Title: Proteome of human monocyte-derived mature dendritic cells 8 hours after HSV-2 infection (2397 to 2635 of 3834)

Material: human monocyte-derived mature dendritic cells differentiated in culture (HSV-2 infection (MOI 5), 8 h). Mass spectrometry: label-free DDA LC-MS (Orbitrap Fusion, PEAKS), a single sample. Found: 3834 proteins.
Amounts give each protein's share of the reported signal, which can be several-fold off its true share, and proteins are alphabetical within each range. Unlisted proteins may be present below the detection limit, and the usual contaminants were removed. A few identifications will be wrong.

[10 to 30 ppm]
gene	protein_id	name	matched_species
ACACA	Q13085	Acetyl-CoA carboxylase 1	Homo sapiens
ACBD5	B7Z2R7	Acyl-CoA-binding domain-containing protein 5	Homo sapiens
ACO1	P21399	Cytoplasmic aconitate hydratase	Homo sapiens
ADAM17	P78536	Disintegrin and metalloproteinase domain-containing protein 17	Homo sapiens
AIFM2	Q9BRQ8	Ferroptosis suppressor protein 1	Homo sapiens
ALG1	Q9BT22	Chitobiosyldiphosphodolichol beta-mannosyltransferase	Homo sapiens
ANTXR2	J3KPY9	Anthrax toxin receptor 2	Homo sapiens
APOBEC3C	Q9NRW3	DNA dC->dU-editing enzyme APOBEC-3C	Homo sapiens
APOBEC3G	Q9HC16	DNA dC->dU-editing enzyme APOBEC-3G	Homo sapiens
ARHGAP4	E7EQN5	Rho GTPase-activating protein 4	Homo sapiens
ARL1	F8VYN9	ADP-ribosylation factor-like protein 1	Homo sapiens
ARMC1	Q9NVT9	Armadillo repeat-containing protein 1	Homo sapiens
ASL	P04424	Argininosuccinate lyase	Homo sapiens
ATG4B	Q9Y4P1	Cysteine protease ATG4B	Homo sapiens
ATP6AP1	Q15904	V-type proton ATPase subunit S1	Homo sapiens
ATP6V0A1	Q93050	V-type proton ATPase 116 kDa subunit a 1	Homo sapiens
ATXN3	P54252	Ataxin-3	Homo sapiens
BABAM1	Q9NWV8	BRISC and BRCA1-A complex member 1	Homo sapiens
BCAP29	B7Z2L0	B-cell receptor-associated protein 29	Homo sapiens
BDH1	Q02338	D-beta-hydroxybutyrate dehydrogenase, mitochondrial	Homo sapiens
BICD2	Q8TD16	Protein bicaudal D homolog 2	Homo sapiens
BLOC1S1	P78537	Biogenesis of lysosome-related organelles complex 1 subunit 1	Homo sapiens
BMP2K	Q9NSY1	BMP-2-inducible protein kinase	Homo sapiens
C11orf54	Q9H0W9	Ester hydrolase C11orf54	Homo sapiens
C8orf82	Q6P1X6	UPF0598 protein C8orf82	Homo sapiens
CALCRL	Q16602	Calcitonin gene-related peptide type 1 receptor	Homo sapiens
CCDC124	Q96CT7	Coiled-coil domain-containing protein 124	Homo sapiens
CCDC93	F8W9X7	Coiled-coil domain-containing protein 93	Homo sapiens
CD209	Q9NNX6	CD209 antigen	Homo sapiens
CD33	P20138	Myeloid cell surface antigen CD33	Homo sapiens
CD36	E7EU05	Platelet glycoprotein 4	Homo sapiens
CDC42BPB	Q9Y5S2	Serine/threonine-protein kinase MRCK beta	Homo sapiens
CHMP2A	O43633	Charged multivesicular body protein 2a	Homo sapiens
CHMP3	Q9Y3E7	Charged multivesicular body protein 3	Homo sapiens
CIAO2A	Q9H5X1	Cytosolic iron-sulfur assembly component 2A	Homo sapiens
CLPB	Q9H078	Mitochondrial disaggregase	Homo sapiens
CNOT9	Q92600	CCR4-NOT transcription complex subunit 9	Homo sapiens
COG4	A0A0A0MS45	Conserved oligomeric Golgi complex subunit 4	Homo sapiens
COMMD4	H3BM91	COMM domain-containing protein 4	Homo sapiens
CPNE2	Q96FN4	Copine-2	Homo sapiens
CPSF4	C9JEV9	Cleavage and polyadenylation-specificity factor subunit 4	Homo sapiens
CPSF7	Q8N684	Cleavage and polyadenylation specificity factor subunit 7	Homo sapiens
CRYBG1	Q9Y4K1	Beta/gamma crystallin domain-containing protein 1	Homo sapiens
CRYZL1	O95825	Quinone oxidoreductase-like protein 1	Homo sapiens
CYTIP	O60759	Cytohesin-interacting protein	Homo sapiens
DAD1	F5H895	Dolichyl-diphosphooligosaccharide--protein glycosyltransferase subunit DAD1	Homo sapiens
DAGLB	E7ET49	Sn1-specific diacylglycerol lipase beta	Homo sapiens
DCP1A	Q9NPI6	mRNA-decapping enzyme 1A	Homo sapiens
DCXR	Q7Z4W1	L-xylulose reductase	Homo sapiens
DENND10	Q8TCE6	DENN domain-containing protein 10	Homo sapiens
DFFA	O00273	DNA fragmentation factor subunit alpha	Homo sapiens
DHRS4L1	P0CG22	Putative dehydrogenase/reductase SDR family member 4-like 1	Homo sapiens
DHRS9	Q9BPW9	Dehydrogenase/reductase SDR family member 9	Homo sapiens
DNAJB12	J3KPS0	DnaJ (Hsp40) homolog subfamily B member 12 isoform CRA_c	Homo sapiens
DNAJC5	Q9H3Z4	DnaJ homolog subfamily C member 5	Homo sapiens
DOHH	Q9BU89	Deoxyhypusine hydroxylase	Homo sapiens
DPM1	Q5QPK2	Dolichol-phosphate mannosyltransferase subunit 1	Homo sapiens
DTX3L	Q8TDB6	E3 ubiquitin-protein ligase DTX3L	Homo sapiens
EIF2B3	Q9NR50	Translation initiation factor eIF2B subunit gamma	Homo sapiens
ELP2	Q6IA86	Elongator complex protein 2	Homo sapiens
EMB	Q6PCB8	Embigin	Homo sapiens
EMC1	Q8N766	ER membrane protein complex subunit 1	Homo sapiens
EMC2	Q15006	ER membrane protein complex subunit 2	Homo sapiens
EMC8	O43402	ER membrane protein complex subunit 8	Homo sapiens
ETFDH	Q16134	Electron transfer flavoprotein-ubiquinone oxidoreductase, mitochondrial	Homo sapiens
FAF1	Q9UNN5	FAS-associated factor 1	Homo sapiens
FAM162A	F8W7Q4	Protein FAM162A	Homo sapiens
FAM3C	Q92520	Protein FAM3C	Homo sapiens
FAM98A	Q8NCA5	Protein FAM98A	Homo sapiens
FBL	P22087	rRNA 2'-O-methyltransferase fibrillarin	Homo sapiens
FEN1	P39748	Flap endonuclease 1	Homo sapiens
FHL1	Q5JXI8	Four and a half LIM domains protein 1	Homo sapiens
FOXO1	Q12778	Forkhead box protein O1	Homo sapiens
FRYL	O94915	Protein furry homolog-like	Homo sapiens
FXR2	P51116	RNA-binding protein FXR2	Homo sapiens
GABPA	Q06546	GA-binding protein alpha chain	Homo sapiens
GALE	Q14376	UDP-glucose 4-epimerase	Homo sapiens
GALNT2	Q10471	Polypeptide N-acetylgalactosaminyltransferase 2	Homo sapiens
GBP2	P32456	Guanylate-binding protein 2	Homo sapiens
GCC2	Q8IWJ2	GRIP and coiled-coil domain-containing protein 2	Homo sapiens
GDE1	Q9NZC3	Glycerophosphodiester phosphodiesterase 1	Homo sapiens
GFUS	Q13630	GDP-L-fucose synthase	Homo sapiens
GIGYF2	Q6Y7W6	GRB10-interacting GYF protein 2	Homo sapiens
gK	P68331	Envelope glycoprotein K	Human herpesvirus 1
H2AC21	Q8IUE6	Histone H2A type 2-B	Homo sapiens
HEATR5B	Q9P2D3	HEAT repeat-containing protein 5B	Homo sapiens
HECTD3	Q5T447	E3 ubiquitin-protein ligase HECTD3	Homo sapiens
HSPBP1	Q9NZL4	Hsp70-binding protein 1	Homo sapiens
INPPL1	O15357	Phosphatidylinositol 3,4,5-trisphosphate 5-phosphatase 2	Homo sapiens
IRF9	Q00978	Interferon regulatory factor 9	Homo sapiens
ITGAL	P20701	Integrin alpha-L	Homo sapiens
IVD	A0A0A0MT83	Isovaleryl-CoA dehydrogenase mitochondrial	Homo sapiens
JMJD6	K7EJU9	Bifunctional arginine demethylase and lysyl-hydroxylase JMJD6	Homo sapiens
KCNAB2	Q13303	Voltage-gated potassium channel subunit beta-2	Homo sapiens
KDM1A	O60341	Lysine-specific histone demethylase 1A	Homo sapiens
KEAP1	Q14145	Kelch-like ECH-associated protein 1	Homo sapiens
KPNA2	P52292	Importin subunit alpha-1	Homo sapiens
KXD1	M0QXP3	KxDL motif-containing protein 1	Homo sapiens
LACTB2	Q53H82	Endoribonuclease LACTB2	Homo sapiens
LANCL2	Q9NS86	LanC-like protein 2	Homo sapiens
LCMT1	Q9UIC8	Leucine carboxyl methyltransferase 1	Homo sapiens
LEMD2	Q8NC56	LEM domain-containing protein 2	Homo sapiens
LIMD2	Q9BT23	LIM domain-containing protein 2	Homo sapiens
LIPA	P38571	Lysosomal acid lipase/cholesteryl ester hydrolase	Homo sapiens
LRRFIP2	Q9Y608	Leucine-rich repeat flightless-interacting protein 2	Homo sapiens
LYST	Q99698	Lysosomal-trafficking regulator	Homo sapiens
MAN2C1	Q9NTJ4	Alpha-mannosidase 2C1	Homo sapiens
MAP4	P27816	Microtubule-associated protein 4	Homo sapiens
MAP4K4	E7ENQ1	Mitogen-activated protein kinase kinase kinase kinase 4	Homo sapiens
MAP7D1	Q3KQU3	MAP7 domain-containing protein 1	Homo sapiens
METAP2	P50579	Methionine aminopeptidase 2	Homo sapiens
MFAP1	P55081	Microfibrillar-associated protein 1	Homo sapiens
MRE11	F8W7U8	Double-strand break repair protein MRE11	Homo sapiens
MROH1	E9PHY8	Maestro heat-like repeat-containing protein family member 1	Homo sapiens
MRPL45	A0A087X2D5	39S ribosomal protein L45 mitochondrial	Homo sapiens
MRPL46	Q9H2W6	Large ribosomal subunit protein mL46	Homo sapiens
MRPL49	Q13405	Large ribosomal subunit protein mL49	Homo sapiens
MRPL50	Q8N5N7	Large ribosomal subunit protein mL50	Homo sapiens
MRPS31	Q92665	Small ribosomal subunit protein mS31	Homo sapiens
MRPS35	P82673	Small ribosomal subunit protein mS35	Homo sapiens
MT-ND1	P03886	NADH-ubiquinone oxidoreductase chain 1	Homo sapiens
MT-ND5	P03915	NADH-ubiquinone oxidoreductase chain 5	Homo sapiens
MTX1	Q13505	Metaxin-1	Homo sapiens
MYH6	P13533	Myosin-6	Homo sapiens
NAPG	Q99747	Gamma-soluble NSF attachment protein	Homo sapiens
NBN	O60934	Nibrin	Homo sapiens
NCOA5	Q9HCD5	Nuclear receptor coactivator 5	Homo sapiens
NCS1	P62166	Neuronal calcium sensor 1	Homo sapiens
NDUFA6	P56556	NADH dehydrogenase [ubiquinone] 1 alpha subcomplex subunit 6	Homo sapiens
NEFH	P12036	Neurofilament heavy polypeptide	Homo sapiens
NEK7	Q8TDX7	Serine/threonine-protein kinase Nek7	Homo sapiens
NENF	Q9UMX5	Neudesin	Homo sapiens
NOP58	Q9Y2X3	Nucleolar protein 58	Homo sapiens
NRP1	E9PEP6	Neuropilin	Homo sapiens
OAS3	Q9Y6K5	2'-5'-oligoadenylate synthase 3	Homo sapiens
OGA	O60502	Protein O-GlcNAcase	Homo sapiens
OSBPL3	Q9H4L5	Oxysterol-binding protein-related protein 3	Homo sapiens
OTULINL	Q9NUU6	Inactive ubiquitin thioesterase OTULINL	Homo sapiens
OXCT1	P55809	Succinyl-CoA:3-ketoacid coenzyme A transferase 1, mitochondrial	Homo sapiens
PALM2AKAP2	Q9Y2D5	PALM2-AKAP2 fusion protein	Homo sapiens
PAPOLA	P51003	Poly(A) polymerase alpha	Homo sapiens
PARP1	P09874	Poly [ADP-ribose] polymerase 1	Homo sapiens
PDCD1LG2	Q9BQ51	Programmed cell death 1 ligand 2	Homo sapiens
PDS5A	Q29RF7	Sister chromatid cohesion protein PDS5 homolog A	Homo sapiens
PGGT1B	P53609	Geranylgeranyl transferase type-1 subunit beta	Homo sapiens
PIK3C3	A8MYT4	Phosphatidylinositol 3-kinase	Homo sapiens
PIR	O00625	Pirin	Homo sapiens
PLA2G4A	P47712	Cytosolic phospholipase A2	Homo sapiens
PLRG1	O43660	Pleiotropic regulator 1	Homo sapiens
PLSCR1	C9J7K9	Phospholipid scramblase	Homo sapiens
PNN	Q9H307	Pinin	Homo sapiens
POLR2G	P62487	DNA-directed RNA polymerase II subunit RPB7	Homo sapiens
POTEF	A5A3E0	POTE ankyrin domain family member F	Homo sapiens
PPID	Q08752	Peptidyl-prolyl cis-trans isomerase D	Homo sapiens
PPP4R2	Q9NY27	Serine/threonine-protein phosphatase 4 regulatory subunit 2	Homo sapiens
PRKAA1	Q13131	5'-AMP-activated protein kinase catalytic subunit alpha-1	Homo sapiens
PRKAR1B	H7BYW5	cAMP-dependent protein kinase type I-beta regulatory subunit	Homo sapiens
PRPF3	O43395	U4/U6 small nuclear ribonucleoprotein Prp3	Homo sapiens
PRPF6	O94906	Pre-mRNA-processing factor 6	Homo sapiens
PRPSAP2	O60256	Phosphoribosyl pyrophosphate synthase-associated protein 2	Homo sapiens
PSIP1	O75475	PC4 and SFRS1-interacting protein	Homo sapiens
PSMB5	P28074	Proteasome subunit beta type-5	Homo sapiens
PSTPIP1	O43586	Proline-serine-threonine phosphatase-interacting protein 1	Homo sapiens
PTGR1	Q14914	Prostaglandin reductase 1	Homo sapiens
PTGR2	Q8N8N7	Prostaglandin reductase 2	Homo sapiens
PTPRA	P18433	Receptor-type tyrosine-protein phosphatase alpha	Homo sapiens
PURB	Q96QR8	Transcriptional regulator protein Pur-beta	Homo sapiens
QARS1	P47897	Glutamine--tRNA ligase	Homo sapiens
QRICH1	Q2TAL8	Transcriptional regulator QRICH1	Homo sapiens
RAD50	Q92878	DNA repair protein RAD50	Homo sapiens
RASA1	P20936	Ras GTPase-activating protein 1	Homo sapiens
RASSF4	Q9H2L5	Ras association domain-containing protein 4	Homo sapiens
RBBP7	Q16576	Histone-binding protein RBBP7	Homo sapiens
RBM22	Q9NW64	Pre-mRNA-splicing factor RBM22	Homo sapiens
RBM26	Q5T8P6	RNA-binding protein 26	Homo sapiens
RBM7	J3KPD3	RNA binding motif protein 7 isoform CRA_c	Homo sapiens
RNF213	A0A0A0MTC1	E3 ubiquitin-protein ligase RNF213	Homo sapiens
ROCK1	Q13464	Rho-associated protein kinase 1	Homo sapiens
RPS4Y1	C9JEH7	40S ribosomal protein S4 Y isoform 1	Homo sapiens
RRAS	P10301	Ras-related protein R-Ras	Homo sapiens
RSL1D1	O76021	Ribosomal L1 domain-containing protein 1	Homo sapiens
SAP18	H7BZW6	Histone deacetylase complex subunit SAP18	Homo sapiens
SARS2	M0QWZ7	Serine--tRNA ligase mitochondrial	Homo sapiens
SCRN1	Q12765	Secernin-1	Homo sapiens
SESN3	P58005	Sestrin-3	Homo sapiens
SH2B3	Q9UQQ2	SH2B adapter protein 3	Homo sapiens
SH3GLB2	B7ZC38	Endophilin-B2	Homo sapiens
SLAMF1	Q13291	Signaling lymphocytic activation molecule	Homo sapiens
SLC25A35	Q3KQZ1	Solute carrier family 25 member 35	Homo sapiens
SLIRP	G3V2S9	SRA stem-loop-interacting RNA-binding protein mitochondrial	Homo sapiens
SMARCB1	Q12824	SWI/SNF-related matrix-associated actin-dependent regulator of chromatin subfamily B member 1	Homo sapiens
SMARCC1	Q92922	SWI/SNF complex subunit SMARCC1	Homo sapiens
SMARCC2	Q8TAQ2	SWI/SNF complex subunit SMARCC2	Homo sapiens
SMARCD2	Q92925	SWI/SNF-related matrix-associated actin-dependent regulator of chromatin subfamily D member 2	Homo sapiens
SON	P18583	Protein SON	Homo sapiens
SPECC1L	Q69YQ0	Cytospin-A	Homo sapiens
SRSF12	Q8WXF0	Serine/arginine-rich splicing factor 12	Homo sapiens
STARD3	J3QLM1	StAR-related lipid transfer protein 3	Homo sapiens
STK38	Q15208	Serine/threonine-protein kinase 38	Homo sapiens
STX8	Q9UNK0	Syntaxin-8	Homo sapiens
TBC1D10B	Q4KMP7	TBC1 domain family member 10B	Homo sapiens
TBC1D2	Q9BYX2	TBC1 domain family member 2A	Homo sapiens
TBC1D23	Q9NUY8	TBC1 domain family member 23	Homo sapiens
TDRD7	Q8NHU6	Tudor domain-containing protein 7	Homo sapiens
THUMPD1	Q9NXG2	THUMP domain-containing protein 1	Homo sapiens
TIMM17B	O60830	Mitochondrial import inner membrane translocase subunit Tim17-B	Homo sapiens
TIMM8A	O60220	Mitochondrial import inner membrane translocase subunit Tim8 A	Homo sapiens
TJP2	Q9UDY2	Tight junction protein 2	Homo sapiens
TLN2	Q9Y4G6	Talin-2	Homo sapiens
TMED1	Q13445	Transmembrane emp24 domain-containing protein 1	Homo sapiens
TMED8	Q6PL24	Protein TMED8	Homo sapiens
TMSB10	P63313	Thymosin beta-10	Homo sapiens
TMUB1	C9JE12	Transmembrane and ubiquitin-like domain-containing protein 1	Homo sapiens
TMX4	Q9H1E5	Thioredoxin-related transmembrane protein 4	Homo sapiens
TNPO2	O14787	Transportin-2	Homo sapiens
TOP2B	E9PCY5	DNA topoisomerase 2	Homo sapiens
TRAPPC1	Q9Y5R8	Trafficking protein particle complex subunit 1	Homo sapiens
TRAPPC12	Q8WVT3	Trafficking protein particle complex subunit 12	Homo sapiens
TRMT2A	F2Z2W7	tRNA (uracil-5-)-methyltransferase homolog A	Homo sapiens
TSNAX	Q99598	Translin-associated protein X	Homo sapiens
UBE2G2	P60604	Ubiquitin-conjugating enzyme E2 G2	Homo sapiens
UBQLN2	Q9UHD9	Ubiquilin-2	Homo sapiens
UBTF	E9PKP7	Nucleolar transcription factor 1	Homo sapiens
UBXN4	Q92575	UBX domain-containing protein 4	Homo sapiens
UCHL5	Q5LJA5	Ubiquitin carboxyl-terminal hydrolase	Homo sapiens
UL21	P10205	Tegument protein UL21	Human herpesvirus 1
UQCC2	Q9BRT2	Ubiquinol-cytochrome c reductase complex assembly factor 2	Homo sapiens
USP24	Q9UPU5	Ubiquitin carboxyl-terminal hydrolase 24	Homo sapiens
USP4	Q13107	Ubiquitin carboxyl-terminal hydrolase 4	Homo sapiens
VKORC1L1	Q8N0U8	Vitamin K epoxide reductase complex subunit 1-like protein 1	Homo sapiens
VPS25	Q9BRG1	Vacuolar protein-sorting-associated protein 25	Homo sapiens
VPS39	Q96JC1	Vam6/Vps39-like protein	Homo sapiens
VPS41	P49754	Vacuolar protein sorting-associated protein 41 homolog	Homo sapiens
VPS45	Q9NRW7	Vacuolar protein sorting-associated protein 45	Homo sapiens
WBP11	Q9Y2W2	WW domain-binding protein 11	Homo sapiens
XPO5	Q9HAV4	Exportin-5	Homo sapiens
YTHDC2	Q9H6S0	3'-5' RNA helicase YTHDC2	Homo sapiens
YY1	P25490	Transcriptional repressor protein YY1	Homo sapiens
ZNF207	O43670	BUB3-interacting and GLEBS motif-containing protein ZNF207	Homo sapiens